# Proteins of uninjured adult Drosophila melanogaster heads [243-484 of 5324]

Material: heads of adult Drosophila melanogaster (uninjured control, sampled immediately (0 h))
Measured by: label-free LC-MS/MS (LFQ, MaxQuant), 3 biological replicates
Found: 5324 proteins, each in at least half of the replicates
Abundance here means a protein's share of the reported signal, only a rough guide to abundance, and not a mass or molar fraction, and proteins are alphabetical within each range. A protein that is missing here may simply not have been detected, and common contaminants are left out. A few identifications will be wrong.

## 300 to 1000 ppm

| Symbol | Protein name |
| --- | --- |
| 142335_at | Inositol-1-monophosphatase |
| ACC | Acetyl-CoA carboxylase, isoform A |
| Ace | Acetylcholinesterase |
| Acsl | Acyl-CoA synthetase long-chain, isoform C |
| Act79B | Actin, larval muscle |
| AGBE | 1,4-Alpha-Glucan branching enzyme |
| alphaSnap | Alpha-soluble NSF attachment protein |
| Amph | Amphiphysin, isoform A |
| Ank | Ankyrin |
| AnxB10 | Annexin B10 |
| AOX3 | Aldehyde oxidase 3, isoform A |
| AP-2mu | Adaptor protein complex 2, mu subunit, isoform A |
| Apt1 | palmitoyl-protein hydrolase |
| Ar1 | Aldo-keto reductase 1B |
| Ar3 | BcDNA.GH10614 |
| Ar5 | LD24679p |
| Aralar | Electrogenic aspartate/glutamate antiporter Aralar, mitochondrial |
| ATPsynF | Putative ATP synthase subunit f, mitochondrial |
| ATPsynG | ATP synthase, isoform A |
| B52 | Serine-arginine protein 55 |
| BcDNA.GH02439 | BcDNA.GH02439 |
| BcDNA:GH23906 | Uncharacterized protein, isoform R |
| BEST:GH10831 | RH54371p |
| BEST:GH11240 | Bifunctional purine biosynthesis protein ATIC |
| betaTub97EF | Tubulin beta chain |
| BG:DS07108.2 | CG4587, isoform H |
| bsf | Bicoid stability factor |
| Bsg | Basigin, isoform G |
| CAH1 | Carbonic anhydrase 1 |
| CanA-14F | Serine/threonine-protein phosphatase 2B catalytic subunit 3 |
| capt | Adenylyl cyclase-associated protein |
| CASK | Peripheral plasma membrane protein CASK |
| cathD | Cathepsin D |
| CD98hc | CD98 heavy chain, isoform A |
| CG10527 | Farnesoic acid O-methyl transferase domain-containing protein |
| CG14762-RA | RT10125p |
| CG17896 | Probable methylmalonate-semialdehyde/malonate-semialdehyde dehydrogenase [acylating], mitochondrial |
| CG2852-RA | Peptidyl-prolyl cis-trans isomerase |
| CG42323-RC | Uncharacterized protein, isoform E |
| CG6543 | CG6543, isoform A |
| CG6767 | CG6767, isoform B |
| CG7834 | CG7834, isoform A |
| CG8927-RB | CG8927, isoform C |
| CG9090-RA | CG9090, isoform A |
| CG9297-RA | CG9297, isoform A |
| CG9394 | CG9394, isoform A |
| CG9485-RC | CG9485, isoform C |
| CG9572-RB | CG9572, isoform B |
| Chd64 | Transgelin |
| chic | Profilin |
| Cndp2 | Carnosine dipeptidase 2, isoform A |
| Cnx99A | AT22968p |
| Cont | Contactin |
| COX5A | Cytochrome c oxidase subunit 5A, mitochondrial |
| COX5B | Cytochrome c oxidase subunit 5B, isoform A |
| Cpr | NADPH--cytochrome P450 reductase |
| Cpr100A | Cuticular protein 100A |
| Cpr47Ea | Cuticular protein 47Ea |
| Cpr49Ag | Cuticular protein 49Ag |
| Cpr57A | Cuticular protein 57A, isoform A |
| Cpr65Au | Cuticular protein 65Au, isoform A |
| Cpr67B | Cuticular protein 67B |
| Cpr73D | Cuticular protein 73D, isoform B |
| Cpr92F | Cuticular protein 92F |
| Cpr97Eb | Cuticular protein 97Eb |
| CT26924 | CG9512, isoform A |
| CtsL1 | Cathepsin L1 |
| cype | Cyclope, isoform A |
| Cys | Cystatin-like protein |
| Dak1 | UMP-CMP kinase |
| Dhc64C | Dynein heavy chain, cytoplasmic |
| Dip-B | Dipeptidase B, isoform A |
| dlg1 | Disks large 1 tumor suppressor protein |
| Dmel\CG10098 | LD30995p |
| Dmel\CG13071 | Uncharacterized protein |
| Dmel\CG17816 | Nuclear protein MDM1 |
| Dmel\CG44195 | Uncharacterized protein |
| Dmel\CG5177 | Trehalose 6-phosphate phosphatase |
| Dmel\CG5355 | Prolyl endopeptidase |
| Dmel\CG5653 | Amine oxidase domain-containing protein |
| Dmel\CG6180 | GH25425p |
| Dmel\CG6330 | CG6330, isoform A |
| Dmel\CG7214 | HL02931p |
| Dmel\CG8192 | FI18007p1 |
| DppIII | Dipeptidyl peptidase 3 |
| Droj2 | DnaJ-like-2, isoform A |
| Drp1 | Dynamin related protein 1, isoform A |
| e | Beta-alanyl-bioamine nonribosomal peptide synthetase ebony |
| Eaat1 | Amino acid transporter |
| EbpIII | Ejaculatory bulb-specific protein 3 |
| Edg78E | Pupal cuticle protein Edg-78E |
| eEF1alpha2 | Elongation factor 1-alpha 2 |
| eEF1beta | Probable elongation factor 1-beta |
| eEF1gamma | Elongation factor 1-gamma |
| eEF5 | Eukaryotic translation initiation factor 5A |
| EfTuM | Elongation factor Tu |
| EndoA | Endophilin-A |
| EndoB | Endophilin B, isoform A |
| Etf-QO | Electron transfer flavoprotein-ubiquinone oxidoreductase, isoform A |
| flr | Actin-interacting protein 1 |
| GH07925p | Short/branched chain specific acyl-CoA dehydrogenase, mitochondrial |
| Got1 | Aminotransferase |
| Gp93 | Glycoprotein 93 |
| GstD1 | Glutathione S-transferase D1 |
| GstE12 | Glutathione S transferase E12, isoform A |
| GstS1 | Glutathione S-transferase S1 |
| Hel25E | ATP-dependent RNA helicase WM6 |
| Hex-A | Phosphotransferase |
| His4 | Histone H4 |
| homer | Homer, isoform E |
| Hop | Hsp70/Hsp90 organizing protein |
| Hrb27C | Heterogeneous nuclear ribonucleoprotein 27C |
| Hsp68 | Heat shock protein 68 |
| HspB8 | RE23625p |
| hyd | E3 ubiquitin-protein ligase hyd |
| Idgf6 | Imaginal disk growth factor 6 |
| Irp-1B | Iron regulatory protein 1B |
| Khc | Kinesin heavy chain |
| kst | Karst, isoform G |
| Ktl | GH08630p |
| LamC | Lamin-C |
| LanB1 | Laminin subunit beta-1 |
| LanB2 | Laminin subunit gamma-1 |
| lap | Like-AP180, isoform C |
| levy | Levy, isoform A |
| LManII | Alpha-mannosidase |
| Lmpt | Limpet, isoform J |
| lost | LD30155p |
| ltd | Rab32, isoform B |
| Mlp60A | Muscle LIM protein at 60A, isoform B |
| Mlp84B | Muscle LIM protein Mlp84B |
| Moe | Moesin/ezrin/radixin homolog 1 |
| Mp20 | Muscle-specific protein 20 |
| mt:CoII | Cytochrome c oxidase subunit 2 |
| Mtap | S-methyl-5'-thioadenosine phosphorylase |
| mtd | Mustard, isoform W |
| Mtpbeta | acetyl-CoA C-acyltransferase |
| ND-19 | NADH dehydrogenase [ubiquinone] 1 alpha subcomplex subunit 8 |
| ND-23 | NADH dehydrogenase (ubiquinone) 23 kDa subunit |
| ND-24 | NADH dehydrogenase (Ubiquinone) 24 kDa subunit, isoform A |
| ND-30 | NADH dehydrogenase [ubiquinone] iron-sulfur protein 3, mitochondrial |
| ND-42 | NADH dehydrogenase [ubiquinone] 1 alpha subcomplex subunit 10, mitochondrial |
| ND-49 | Complex I-49kD |
| ND-B17 | GM23292p |
| ND-MLRQ | GEO09626p1 |
| Nlp | Nucleoplasmin-like protein |
| Nplp2 | Neuropeptide-like 2 |
| Nrx-IV | FI12817p |
| nwk | Protein nervous wreck |
| Obp19d | General odorant-binding protein 19d |
| Obp99b | Odorant-binding protein 99b |
| Obp99c | Odorant-binding protein 99c |
| opa1-like-RA | Dynamin-like GTPase OPA1, mitochondrial |
| pAbp | Polyadenylate-binding protein |
| Paics | Bifunctional phosphoribosylaminoimidazole carboxylase/phosphoribosylaminoimidazole succinocarboxamide synthetase |
| Past1 | EH domain containing protein |
| Pep | Zinc finger protein on ecdysone puffs |
| Pfk | ATP-dependent 6-phosphofructokinase |
| Pgm1 | Phosphoglucomutase 1 |
| Phb1 | Prohibitin 1 |
| Phb2 | Prohibitin 2, isoform E |
| Phgdh | GH03305p |
| PHGPx | Glutathione peroxidase |
| Pka-C1 | cAMP-dependent protein kinase catalytic subunit 1 |
| pkm | Pinkman |
| pnut | Protein peanut |
| Pp2A-29B | Serine/threonine-protein phosphatase PP2A 65 kDa regulatory subunit |
| PPO1 | tyrosinase |
| PPO2 | Phenoloxidase 2 |
| Prx3 | Thioredoxin-dependent peroxide reductase, mitochondrial |
| ps | RNA-binding protein Pasilla |
| Psa-RC | Puromycin-sensitive aminopeptidase |
| Q7M3J9 | Tubulin beta-3 chain |
| Rab1 | FI01544p |
| Rack1 | Small ribosomal subunit protein RACK1 |
| Ran | GTP-binding nuclear protein Ran |
| Rbcn-3A | Rabconnectin-3A |
| rdgB | Retinal degeneration B, isoform H |
| regucalcin | Regucalcin homologue |
| resilin | Pro-resilin |
| rhea | Rhea, isoform B |
| Rho1 | Ras-like GTP-binding protein Rho1 |
| ringer | Tubulin polymerization-promoting protein homolog |
| RpL10 | Large ribosomal subunit protein uL16 |
| RpL11 | Large ribosomal subunit protein uL5 |
| RpL14 | Large ribosomal subunit protein eL14 |
| RpL18 | Large ribosomal subunit protein eL18 |
| RpL22 | Large ribosomal subunit protein eL22 |
| RpL28 | Large ribosomal subunit protein eL28 |
| RpL3 | Large ribosomal subunit protein uL3 |
| RpL5 | Large ribosomal subunit protein uL18 |
| RpL6 | Ribosomal protein L6, isoform A |
| RpL7 | Large ribosomal subunit protein uL30 |
| RpL7A | Large ribosomal subunit protein eL8 |
| RpL8 | Large ribosomal subunit protein uL2 |
| RpL9 | Large ribosomal subunit protein uL6 |
| RpLP0 | Large ribosomal subunit protein uL10 |
| RpLP1 | Large ribosomal subunit protein P1 |
| Rpn2 | 26S proteasome non-ATPase regulatory subunit 1 |
| RpS14b/RpS14a | Small ribosomal subunit protein uS11B |
| RpS16 | Small ribosomal subunit protein uS9 |
| RpS18 | Small ribosomal subunit protein uS13 |
| RpS2 | Small ribosomal subunit protein uS5 |
| RpS27A | Ubiquitin-ribosomal protein eS31 fusion protein |
| RpS3 | Small ribosomal subunit protein uS3 |
| RpS3A | Small ribosomal subunit protein eS1 |
| RpS5a | Small ribosomal subunit protein uS7A |
| RpS6 | Small ribosomal subunit protein eS6 |
| RpS7 | Small ribosomal subunit protein eS7 |
| RpS8 | Small ribosomal subunit protein eS8 |
| Rpt6 | 26S proteasome regulatory subunit 8 |
| rtp | MORN repeat-containing protein 4 homolog |
| Scp1 | GH15296p |
| SdhB | Succinate dehydrogenase [ubiquinone] iron-sulfur subunit, mitochondrial |
| sgg | Protein kinase shaggy |
| Shmt | Serine hydroxymethyltransferase |
| sif | Still life, isoform F |
| Snap25 | Synaptosomal-associated protein 25 |
| Sod2 | Superoxide dismutase [Mn], mitochondrial |
| SP99 | trypsin |
| Sps1 | Inactive selenide, water dikinase-like protein |
| sta | Small ribosomal subunit protein uS2 |
| stnB | Protein stoned-B |
| Syp | GH28335p |
| Syx1A | Syntaxin-1A |
| t | Beta-alanyl-dopamine/carcinine hydrolase |
| Tctp | Translationally-controlled tumor protein homolog |
| Tep4 | Thioester-containing protein 4, isoform B |
| TM4SF | Tetraspanin |
| TpnC25D | Troponin C at 25D, isoform B |
| TppII | Tripeptidyl-peptidase 2 |
| Tudor-SN | Staphylococcal nuclease domain-containing protein 1 |
| UGP | UTP--glucose-1-phosphate uridylyltransferase |
| uif | Uninflatable, isoform C |
| Vap33 | LD30122p |
| Vha100-1 | V-type proton ATPase subunit a |
| Vha44 | V-type proton ATPase subunit C |
| VhaSFD | V-type proton ATPase subunit H |
| vib | MIP08680p |
| Vinc | Vinculin |
| vkg | Viking, isoform A |
| yellow-c | Protein yellow |